**UDP-glucose 4-epimerase (LOC100812565), Glycine max**

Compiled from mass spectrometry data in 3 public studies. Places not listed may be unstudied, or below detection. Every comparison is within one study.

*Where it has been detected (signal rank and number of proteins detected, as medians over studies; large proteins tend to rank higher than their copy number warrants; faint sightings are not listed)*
tofu; rank 610 of 1300 (1 study)
root; rank 2000 of 5500 (1 study)
alternative protein food; rank 2500 of 4300 (1 study)